**Pseudomonas aeruginosa arnA (Bifunctional polymyxin resistance protein ArnA) [Q9HY63]**

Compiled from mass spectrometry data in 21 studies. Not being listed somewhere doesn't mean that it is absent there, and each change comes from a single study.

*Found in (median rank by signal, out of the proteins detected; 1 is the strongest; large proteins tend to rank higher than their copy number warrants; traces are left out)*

cultured cells (Pseudomonas aeruginosa with Pseudomonas phage WCHPA-P1)  #250 of 3400 (1 study)
cultured cells (Pseudomonas aeruginosa with Pseudomonas phage phiKZ)  #780 of 2700 (1 study)
cultured cells  #1200 of 2800 (12 studies, middle half 700 to 1700)
pellicle biofilm  #1100 of 1800 (1 study)

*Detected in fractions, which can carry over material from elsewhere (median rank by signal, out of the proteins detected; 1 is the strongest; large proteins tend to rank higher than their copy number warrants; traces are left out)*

cultured cells, extracellular vesicles  #330 of 1500 (2 studies, 280 to 380)
cultured cells, soluble fraction  #510 of 2200 (1 study)

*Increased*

24 h biofilms of Pseudomonas aeruginosa clinical isolate (parent strain); chlorhexidine-adapted strain vs parent strain: 22× (n=3)
Pseudomonas aeruginosa PA14 cells grown in metal-replete chemically defined medium; 10 µM calprotectin vs untreated: 7.3× (n=5)
Pseudomonas aeruginosa PA14 liquid cultures; 3 h vs 1 h of growth: 2× (n=4)

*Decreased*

Pseudomonas aeruginosa PA14 liquid cultures; 10 h vs 1 h of growth: 1.8× (n=4)